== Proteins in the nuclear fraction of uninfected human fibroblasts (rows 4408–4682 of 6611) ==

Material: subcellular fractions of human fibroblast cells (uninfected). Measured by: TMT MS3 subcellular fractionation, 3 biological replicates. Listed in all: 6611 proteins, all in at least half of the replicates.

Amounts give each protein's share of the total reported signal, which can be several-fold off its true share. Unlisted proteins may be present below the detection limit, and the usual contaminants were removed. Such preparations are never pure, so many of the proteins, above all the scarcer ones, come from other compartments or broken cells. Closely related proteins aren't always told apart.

- ADAM15 (Disintegrin and metalloproteinase domain-containing protein 15): 39 ppm
- WRAP53 (Telomerase Cajal body protein 1): 39 ppm
- TMUB2 (Transmembrane and ubiquitin-like domain-containing protein 2): 39 ppm
- SLC44A1 (Choline transporter-like protein 1): 39 ppm
- TRAPPC6B (Trafficking protein particle complex subunit 6B): 39 ppm
- TAX1BP3 (Tax1-binding protein 3): 39 ppm
- PDCD4 (Programmed cell death protein 4): 39 ppm
- GSE1 (Genetic suppressor element 1): 39 ppm
- ISOC2 (Isochorismatase domain-containing protein 2): 39 ppm
- HPS5 (BLOC-2 complex member HPS5): 39 ppm
- CCDC9 (Coiled-coil domain-containing protein 9): 39 ppm
- MAPRE3 (Microtubule-associated protein RP/EB family member 3): 39 ppm
- SNX7 (Sorting nexin-7): 39 ppm
- RAB11FIP1 (Rab11 family-interacting protein 1): 39 ppm
- BOLA3 (BolA-like protein 3): 39 ppm
- HSDL1 (Inactive hydroxysteroid dehydrogenase-like protein 1): 39 ppm
- ICE1 (Little elongation complex subunit 1): 39 ppm
- PRKD1 (Serine/threonine-protein kinase D1): 39 ppm
- AGO1 (Protein argonaute-1): 39 ppm
- PRDM10 (PR domain zinc finger protein 10): 39 ppm, seen in 2 of 3
- PLIN2 (Perilipin-2): 39 ppm
- BRMS1 (Breast cancer metastasis-suppressor 1): 39 ppm
- ARNT (Aryl hydrocarbon receptor nuclear translocator): 39 ppm
- SURF4 (Surfeit locus protein 4): 39 ppm
- RAB31 (Ras-related protein Rab-31): 39 ppm
- ARHGAP23 (Rho GTPase-activating protein 23): 39 ppm
- MZT2A (Mitotic-spindle organizing protein 2A): 39 ppm
- PPP1CC (Serine/threonine-protein phosphatase PP1-gamma catalytic subunit): 39 ppm
- BABAM1 (BRISC and BRCA1-A complex member 1): 39 ppm
- RPS29 (Small ribosomal subunit protein uS14): 39 ppm
- SRC (Proto-oncogene tyrosine-protein kinase Src): 39 ppm
- CCDC25 (Coiled-coil domain-containing protein 25): 39 ppm
- AEBP1 (Adipocyte enhancer-binding protein 1): 39 ppm
- MAPKAPK2 (MAP kinase-activated protein kinase 2): 39 ppm
- QSOX1 (Sulfhydryl oxidase 1): 38 ppm
- BAIAP2L1 (BAR/IMD domain-containing adapter protein 2-like 1): 38 ppm
- UFM1 (Ubiquitin-fold modifier 1): 38 ppm
- ACAD8 (Isobutyryl-CoA dehydrogenase, mitochondrial): 38 ppm
- FOXM1 (Forkhead box protein M1): 38 ppm
- PPP6C (Serine/threonine-protein phosphatase 6 catalytic subunit): 38 ppm
- PKP4 (Plakophilin-4): 38 ppm
- CAPN7 (Calpain-7): 38 ppm
- FAM162A (Protein FAM162A): 38 ppm
- PHACTR4 (Phosphatase and actin regulator 4): 38 ppm
- TSPYL1 (Testis-specific Y-encoded-like protein 1): 38 ppm
- ARL1 (ADP-ribosylation factor-like protein 1): 38 ppm
- RAD17 (Cell cycle checkpoint protein RAD17): 38 ppm
- EPHB2 (Ephrin type-B receptor 2): 38 ppm
- RAB30 (Ras-related protein Rab-30): 38 ppm
- IPO8 (Importin-8): 38 ppm
- GPC6 (Glypican-6): 38 ppm
- ZNHIT6 (Box C/D snoRNA protein 1): 38 ppm
- DHX34 (Probable ATP-dependent RNA helicase DHX34): 38 ppm
- MRPL32 (Large ribosomal subunit protein bL32m): 38 ppm
- ZNF593 (Zinc finger protein 593): 38 ppm
- STX16 (Syntaxin-16): 38 ppm
- NOB1 (RNA-binding protein NOB1): 38 ppm
- MAPK8 (Mitogen-activated protein kinase 8): 38 ppm
- FAM193A (Protein FAM193A): 38 ppm
- NSMCE2 (E3 SUMO-protein ligase NSE2): 38 ppm
- DCAKD (Dephospho-CoA kinase domain-containing protein): 38 ppm
- EPS8L2 (Epidermal growth factor receptor kinase substrate 8-like protein 2): 38 ppm
- EEF1E1 (Eukaryotic translation elongation factor 1 epsilon-1): 38 ppm
- CHST14 (Carbohydrate sulfotransferase 14): 38 ppm
- IKBKG (NF-kappa-B essential modulator): 38 ppm
- YPEL5 (Protein yippee-like 5): 38 ppm
- ARHGEF11 (Rho guanine nucleotide exchange factor 11): 38 ppm
- POLR3E (DNA-directed RNA polymerase III subunit RPC5): 38 ppm
- CHMP4B (Charged multivesicular body protein 4b): 38 ppm
- DCBLD2 (Discoidin, CUB and LCCL domain-containing protein 2): 38 ppm
- BET1 (BET1 homolog): 38 ppm
- CD47 (Leukocyte surface antigen CD47): 38 ppm
- LANCL1 (Glutathione S-transferase LANCL1): 38 ppm
- HMG20B (SWI/SNF-related matrix-associated actin-dependent regulator of chromatin subfamily E member 1-related): 38 ppm
- DNAJC21 (DnaJ homolog subfamily C member 21): 38 ppm
- BCR (Breakpoint cluster region protein): 38 ppm
- DENND3 (DENN domain-containing protein 3): 38 ppm
- BIN3 (Bridging integrator 3): 38 ppm
- UBL4A (Ubiquitin-like protein 4A): 38 ppm
- UNC119B (Protein unc-119 homolog B): 38 ppm
- XXYLT1 (Xyloside xylosyltransferase 1): 38 ppm
- LZTS2 (Leucine zipper putative tumor suppressor 2): 38 ppm
- ANAPC16 (Anaphase-promoting complex subunit 16): 38 ppm
- OSBPL2 (Oxysterol-binding protein-related protein 2): 38 ppm
- WWTR1 (WW domain-containing transcription regulator protein 1): 38 ppm
- DCP1A (mRNA-decapping enzyme 1A): 38 ppm
- TRIT1 (tRNA dimethylallyltransferase): 38 ppm
- C19orf25 (UPF0449 protein C19orf25): 38 ppm
- OSBPL1A (Oxysterol-binding protein-related protein 1): 37 ppm
- TRAPPC12 (Trafficking protein particle complex subunit 12): 37 ppm
- TECPR2 (Tectonin beta-propeller repeat-containing protein 2): 37 ppm
- PHLDA3 (Pleckstrin homology-like domain family A member 3): 37 ppm
- RBMS1 (RNA-binding motif, single-stranded-interacting protein 1): 37 ppm
- ATG5 (Autophagy protein 5): 37 ppm
- MTG1 (Mitochondrial ribosome-associated GTPase 1): 37 ppm
- MPC2 (Mitochondrial pyruvate carrier 2): 37 ppm
- BUB1 (Mitotic checkpoint serine/threonine-protein kinase BUB1): 37 ppm
- UNG (Uracil-DNA glycosylase): 37 ppm
- LRRC57 (Leucine-rich repeat-containing protein 57): 37 ppm
- ZNF346 (Zinc finger protein 346): 37 ppm
- OSMR (Oncostatin-M-specific receptor subunit beta): 37 ppm
- CD274 (Programmed cell death 1 ligand 1): 37 ppm
- APAF1 (Apoptotic protease-activating factor 1): 37 ppm
- BCS1L (Mitochondrial chaperone BCS1): 37 ppm
- PRKAG1 (5'-AMP-activated protein kinase subunit gamma-1): 37 ppm
- TYK2 (Non-receptor tyrosine-protein kinase TYK2): 37 ppm
- RC3H1 (Roquin-1): 37 ppm
- XPR1 (Solute carrier family 53 member 1): 37 ppm
- CTSZ (Cathepsin Z): 37 ppm
- PRDM2 (PR domain zinc finger protein 2): 37 ppm
- LMAN2L (VIP36-like protein): 37 ppm
- COQ9 (Ubiquinone biosynthesis protein COQ9, mitochondrial): 37 ppm
- SIAE (Sialate O-acetylesterase): 37 ppm
- SBF2 (Myotubularin-related protein 13): 37 ppm
- PDPK1 (3-phosphoinositide-dependent protein kinase 1): 37 ppm
- SYNC (Syncoilin): 37 ppm
- PYM1 (Partner of Y14 and mago): 37 ppm
- DCP1B (mRNA-decapping enzyme 1B): 37 ppm
- NEURL4 (Neuralized-like protein 4): 37 ppm
- ACOT8 (Acyl-coenzyme A thioesterase 8): 37 ppm
- DNAAF10 (Dynein axonemal assembly factor 10): 37 ppm
- PIK3CA (Phosphatidylinositol 4,5-bisphosphate 3-kinase catalytic subunit alpha isoform): 37 ppm
- COPZ1 (Coatomer subunit zeta-1): 37 ppm
- DENND4C (DENN domain-containing protein 4C): 37 ppm
- HEATR6 (HEAT repeat-containing protein 6): 37 ppm
- PAIP1 (Polyadenylate-binding protein-interacting protein 1): 37 ppm
- PKN1 (Serine/threonine-protein kinase N1): 37 ppm
- RNF2 (E3 ubiquitin-protein ligase RING2): 37 ppm
- CCZ1B (Vacuolar fusion protein CCZ1 homolog B): 37 ppm
- CCDC117 (Coiled-coil domain-containing protein 117): 37 ppm
- TBC1D9B (TBC1 domain family member 9B): 37 ppm
- SARAF (Store-operated calcium entry-associated regulatory factor): 37 ppm
- SP2 (Transcription factor Sp2): 37 ppm
- DESI2 (Deubiquitinase DESI2): 37 ppm
- NCALD (Neurocalcin-delta): 37 ppm
- ATAD2B (ATPase family AAA domain-containing protein 2B): 37 ppm
- INSR (Insulin receptor): 37 ppm
- CHMP7 (Charged multivesicular body protein 7): 36 ppm
- NRP2 (Neuropilin-2): 36 ppm
- KLF16 (Krueppel-like factor 16): 36 ppm
- SUOX (Sulfite oxidase, mitochondrial): 36 ppm
- RASSF8 (Ras association domain-containing protein 8): 36 ppm
- SRSF8 (Serine/arginine-rich splicing factor 8): 36 ppm
- GINS4 (DNA replication complex GINS protein SLD5): 36 ppm
- DAGLB (Diacylglycerol lipase-beta): 36 ppm
- CASP4 (Caspase-4): 36 ppm
- STX8 (Syntaxin-8): 36 ppm
- MED20 (Mediator of RNA polymerase II transcription subunit 20): 36 ppm
- LRRC42 (Leucine-rich repeat-containing protein 42): 36 ppm
- CHSY1 (Chondroitin sulfate synthase 1): 36 ppm
- LTV1 (Protein LTV1 homolog): 36 ppm
- GRAMD1A (Protein Aster-A): 36 ppm
- SLC8A1 (Sodium/calcium exchanger 1): 36 ppm
- IKBKB (Inhibitor of nuclear factor kappa-B kinase subunit beta): 36 ppm
- EPHB4 (Ephrin type-B receptor 4): 36 ppm
- ACOT13 (Acyl-coenzyme A thioesterase 13): 36 ppm, seen in 2 of 3
- PHYH (Phytanoyl-CoA dioxygenase, peroxisomal): 36 ppm
- LIN7C (Protein lin-7 homolog C): 36 ppm
- SLC25A16 (Solute carrier family 25 member 16): 36 ppm
- TOM1 (Target of Myb1 membrane trafficking protein): 36 ppm
- C6orf89 (Bombesin receptor-activated protein C6orf89): 36 ppm
- DHX35 (Probable ATP-dependent RNA helicase DHX35): 36 ppm
- NIN (Ninein): 36 ppm
- ITM2C (Integral membrane protein 2C): 36 ppm
- DNAJC5 (DnaJ homolog subfamily C member 5): 36 ppm
- ASAP2 (Arf-GAP with SH3 domain, ANK repeat and PH domain-containing protein 2): 36 ppm
- GCAT (2-amino-3-ketobutyrate coenzyme A ligase, mitochondrial): 36 ppm
- ING2 (Inhibitor of growth protein 2): 36 ppm, seen in 2 of 3
- BMP1 (Bone morphogenetic protein 1): 36 ppm
- CLEC16A (Protein CLEC16A): 36 ppm
- MED19 (Mediator of RNA polymerase II transcription subunit 19): 36 ppm
- HLA-E (HLA class I histocompatibility antigen, alpha chain E): 36 ppm
- OTUD7B (OTU domain-containing protein 7B): 36 ppm
- FER (Tyrosine-protein kinase Fer): 36 ppm
- TBC1D20 (TBC1 domain family member 20): 36 ppm
- CNOT7 (CCR4-NOT transcription complex subunit 7): 36 ppm
- CCPG1 (Cell cycle progression protein 1): 36 ppm
- TMEM41B (Transmembrane protein 41B): 36 ppm
- ATP7A (Copper-transporting ATPase 1): 36 ppm
- MAN2B2 (Epididymis-specific alpha-mannosidase): 36 ppm
- SMARCD3 (SWI/SNF-related matrix-associated actin-dependent regulator of chromatin subfamily D member 3): 36 ppm
- VEGFC (Vascular endothelial growth factor C): 36 ppm
- ZNF460 (Zinc finger protein 460): 36 ppm
- CNOT11 (CCR4-NOT transcription complex subunit 11): 36 ppm
- CHMP2B (Charged multivesicular body protein 2b): 36 ppm
- UVRAG (UV radiation resistance-associated gene protein): 36 ppm
- TSR3 (18S rRNA aminocarboxypropyltransferase): 36 ppm
- CIAPIN1 (Anamorsin): 36 ppm
- TRERF1 (Transcriptional-regulating factor 1): 36 ppm
- JADE1 (Protein Jade-1): 36 ppm
- MLYCD (Malonyl-CoA decarboxylase, mitochondrial): 36 ppm
- RIOK2 (Serine/threonine-protein kinase RIO2): 36 ppm
- TBCC (Tubulin-specific chaperone C): 36 ppm
- PPP3R1 (Calcineurin subunit B type 1): 36 ppm
- TBCK (TBC domain-containing protein kinase-like protein): 35 ppm
- FDX1 (Adrenodoxin, mitochondrial): 35 ppm
- ZFYVE21 (Zinc finger FYVE domain-containing protein 21): 35 ppm
- NPHP3 (Nephrocystin-3): 35 ppm
- IVNS1ABP (Influenza virus NS1A-binding protein): 35 ppm
- NFX1 (Transcriptional repressor NF-X1): 35 ppm
- CHST3 (Carbohydrate sulfotransferase 3): 35 ppm
- LMF2 (Lipase maturation factor 2): 35 ppm
- YIPF5 (Protein YIPF5): 35 ppm
- MGRN1 (E3 ubiquitin-protein ligase MGRN1): 35 ppm
- SCAMP4 (Secretory carrier-associated membrane protein 4): 35 ppm
- IPO11 (Importin-11): 35 ppm
- PRPF39 (Pre-mRNA-processing factor 39): 35 ppm
- MOB1B (MOB kinase activator 1B): 35 ppm
- NAB1 (NGFI-A-binding protein 1): 35 ppm
- PCDHGC3 (Protocadherin gamma-C3): 35 ppm
- TRIM38 (E3 ubiquitin-protein ligase TRIM38): 35 ppm
- IRGQ (Immunity-related GTPase family Q protein): 35 ppm
- MEAK7 (MTOR-associated protein MEAK7): 35 ppm
- UBL5 (Ubiquitin-like protein 5): 35 ppm
- ANKRD27 (Ankyrin repeat domain-containing protein 27): 35 ppm
- REEP4 (Receptor expression-enhancing protein 4): 35 ppm
- EPHA5 (Ephrin type-A receptor 5): 35 ppm
- SSH1 (Protein phosphatase Slingshot homolog 1): 35 ppm
- FCHSD1 (F-BAR and double SH3 domains protein 1): 35 ppm
- SULF1 (Extracellular sulfatase Sulf-1): 35 ppm
- PBDC1 (Protein PBDC1): 35 ppm
- PEX11B (Peroxisomal membrane protein 11B): 35 ppm
- TRIM47 (E3 ubiquitin-protein ligase TRIM47): 35 ppm
- PRKG1 (cGMP-dependent protein kinase 1): 35 ppm
- TGFB2 (Transforming growth factor beta-2 proprotein): 35 ppm
- MED30 (Mediator of RNA polymerase II transcription subunit 30): 35 ppm
- ATP8B1 (Phospholipid-transporting ATPase IC): 35 ppm
- GGNBP2 (Gametogenetin-binding protein 2): 35 ppm
- TRAF7 (E3 ubiquitin-protein ligase TRAF7): 35 ppm
- RLF (Zinc finger protein Rlf): 35 ppm
- CST3 (Cystatin-C): 35 ppm
- ISCA2 (Iron-sulfur cluster assembly 2 homolog, mitochondrial): 35 ppm
- GORAB (RAB6-interacting golgin): 35 ppm
- PEX1 (Peroxisomal ATPase PEX1): 35 ppm
- SH3RF1 (E3 ubiquitin-protein ligase SH3RF1): 35 ppm
- HUS1 (Checkpoint protein HUS1): 35 ppm
- LPCAT3 (Lysophospholipid acyltransferase 5): 35 ppm
- PMM1 (Phosphomannomutase 1): 35 ppm
- CDC123 (Translation initiation factor eIF2 assembly protein): 35 ppm
- OTUD6B (Deubiquitinase OTUD6B): 35 ppm
- SMAP (Small acidic protein): 35 ppm
- HRAS (GTPase HRas): 35 ppm
- VMA22 (Vacuolar ATPase assembly protein VMA22): 35 ppm
- MPZL1 (Myelin protein zero-like protein 1): 34 ppm
- EDRF1 (Erythroid differentiation-related factor 1): 34 ppm
- PRPS1 (Ribose-phosphate pyrophosphokinase 1): 34 ppm
- AGPAT1 (1-acyl-sn-glycerol-3-phosphate acyltransferase alpha): 34 ppm
- THG1L (Probable tRNA(His) guanylyltransferase): 34 ppm
- SLC5A3 (Sodium/myo-inositol cotransporter): 34 ppm
- FOXJ3 (Forkhead box protein J3): 34 ppm
- FARP2 (FERM, ARHGEF and pleckstrin domain-containing protein 2): 34 ppm
- STAT5A (Signal transducer and activator of transcription 5A): 34 ppm
- TSC1 (Hamartin): 34 ppm
- SAR1B (Small COPII coat GTPase SAR1B): 34 ppm
- SLC38A1 (Sodium-coupled neutral amino acid symporter 1): 34 ppm
- TJAP1 (Tight junction-associated protein 1): 34 ppm
- COMMD8 (COMM domain-containing protein 8): 34 ppm
- FAM210A (Protein FAM210A): 34 ppm
- TRAPPC9 (Trafficking protein particle complex subunit 9): 34 ppm
- PAK1 (Serine/threonine-protein kinase PAK 1): 34 ppm
- ANGEL2 (Protein angel homolog 2): 34 ppm
- MRPS18C (Small ribosomal subunit protein bS18m): 34 ppm
- PRKAB1 (5'-AMP-activated protein kinase subunit beta-1): 34 ppm
- LRRC7 (Leucine-rich repeat-containing protein 7): 34 ppm
- WDR77 (Methylosome protein WDR77): 34 ppm
- MROH1 (Maestro heat-like repeat-containing protein family member 1): 34 ppm
- METTL9 (Protein-L-histidine N-pros-methyltransferase): 34 ppm
- TGS1 (Trimethylguanosine synthase): 34 ppm
- BROX (BRO1 domain-containing protein BROX): 34 ppm
- IGFBP4 (Insulin-like growth factor-binding protein 4): 34 ppm
- SENP2 (Sentrin-specific protease 2): 34 ppm
- ATG2B (Autophagy-related protein 2 homolog B): 34 ppm
- TMEM192 (Transmembrane protein 192): 34 ppm
- SENP7 (Sentrin-specific protease 7): 34 ppm
- UXS1 (UDP-glucuronic acid decarboxylase 1): 34 ppm